Pcdhga7, Protocadherin gamma subfamily A, 7 in Mus musculus

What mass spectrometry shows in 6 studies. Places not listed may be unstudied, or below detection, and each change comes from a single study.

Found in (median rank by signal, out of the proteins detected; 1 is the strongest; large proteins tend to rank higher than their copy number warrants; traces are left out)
* cerebrospinal fluid	rank 1200 of 1900 (1 study)
* primary neurons	rank 5700 of 9200 (1 study)

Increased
* primary cortical neurons cultured from E16.5 C57BL/6 mouse embryos | NMDA-induced chemical LTD vs untreated | 1.3× (n=4)

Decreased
* secreted proteins in concentrated culture supernatant of mouse 9091 pancreatic cancer cells | trametinib plus nintedanib (3 days) vs untreated | 2× (n=3)
* secreted proteins in concentrated culture supernatant of mouse 9091 pancreatic cancer cells | trametinib plus nintedanib (7 days) vs untreated | 2.8× (n=3)
* mouse EPP2 pancreatic cancer cells with doxycycline-induced Cas9 | 50 nM rapamycin (40 h) vs DMSO in Ctu1 knockout cells | 2× (n=5)

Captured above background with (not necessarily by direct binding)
* primary hippocampal neurons from wild-type neonatal mice cultured to DIV12, biotinylated by antibody-guided proximity labeling | anti-IgLON5 antibody-induced IgLON5 cluster proximity labeling vs control IgG labeling | 9.1× (n=4)